== CHLRE_08g364800v5, phosphoribosylformylglycinamidine synthase in Chlamydomonas reinhardtii ==

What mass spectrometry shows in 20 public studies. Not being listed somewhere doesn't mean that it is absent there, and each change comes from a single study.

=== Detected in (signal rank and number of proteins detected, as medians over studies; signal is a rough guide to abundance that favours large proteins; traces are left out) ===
  cultured cells — rank 420 of 2600 (18 studies, middle half 240 to 560)

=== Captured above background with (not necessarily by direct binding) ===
  anti-HA pull-downs from Chlamydomonas reinhardtii cells; HA-tagged uL5 pull-down (chloramphenicol) vs untagged control pull-down: 8-fold (n=3)
  anti-HA pull-downs from Chlamydomonas reinhardtii cells; HA-tagged uS3 pull-down (chloramphenicol) vs wild-type untagged control pull-down: 29-fold (n=3)
  anti-HA pull-downs of plastid ribosomes (uL5c-HA) from Chlamydomonas reinhardtii CC-1690 cells vs anti-HA pull-downs from Chlamydomonas reinhardtii CC-1690 cells without HA-tagged protein; uL5c-HA pull-down vs untagged control, both at 25 °C: 28-fold (n=3)
  anti-HA pull-downs of plastid ribosomes (uL5c-HA) from Chlamydomonas reinhardtii CC-1690 cells vs anti-HA pull-downs from Chlamydomonas reinhardtii CC-1690 cells without HA-tagged protein; uL5c-HA pull-down vs untagged control, both after 15 min at 40 °C: 8.2-fold (n=3)
  anti-HA pull-downs of plastid ribosomes (uL5c-HA) from Chlamydomonas reinhardtii CC-1690 cells vs anti-HA pull-downs from Chlamydomonas reinhardtii CC-1690 cells without HA-tagged protein; uL5c-HA pull-down vs untagged control, both after 180 min at 40 °C: 22-fold (n=3)